Title: TG O-22:1_16:0_18:2

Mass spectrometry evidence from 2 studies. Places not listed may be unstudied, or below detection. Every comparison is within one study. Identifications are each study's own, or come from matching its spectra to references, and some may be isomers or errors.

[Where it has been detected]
blood plasma (Mus musculus)  1 study

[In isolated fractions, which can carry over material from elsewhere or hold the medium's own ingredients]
skeletal muscle, mitochondria (Mus musculus)  1 study

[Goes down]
LPS (5 h) vs vehicle — liver of pregnant mice at gestational day 17 — 1.8× (n=7)